Alanyl-glutamine

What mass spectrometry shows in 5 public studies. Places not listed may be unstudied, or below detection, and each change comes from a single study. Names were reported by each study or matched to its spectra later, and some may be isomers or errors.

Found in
L1 larva (Caenorhabditis elegans) [1 study]
lung tumor (Homo sapiens) [1 study]
Fh1fl/fl cells (Mus musculus) [1 study]
Fh1-/- cells (Mus musculus) [1 study]
blood plasma (Mus musculus) [1 study]
urine (Rattus norvegicus) [1 study]

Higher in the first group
high-fat diet for 10 weeks vs chow diet, both in adult mice — blood plasma of male C57BL/6 mice — 5.5-fold (n=10)